Title: Sus scrofa ERGIC3 (Endoplasmic reticulum-Golgi intermediate compartment protein)

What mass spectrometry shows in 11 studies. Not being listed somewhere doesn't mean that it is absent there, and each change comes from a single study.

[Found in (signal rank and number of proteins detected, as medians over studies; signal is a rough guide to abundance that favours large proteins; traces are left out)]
- pituitary gland: #960 of 6400 (1 study)
- endometrium: #1500 of 5100 (1 study)
- pancreatic ductal organoids: #2300 of 8300 (1 study)
- granulosa cells: #1600 of 3100 (1 study)
- left atrium: #2200 of 5200 (1 study)
- right atrium: #2300 of 5200 (1 study)
- pancreas: #2600 of 6500 (2 studies, 2500 to 2600)
- anterior pituitary cells: #2600 of 6400 (1 study)
- left ventricle: #2400 of 5000 (1 study)
- right ventricle: #2400 of 5000 (1 study)
- liver: #2700 of 5600 (1 study)
- lung: #3000 of 6100 (1 study)
- lung: #3100 of 4600 (1 study)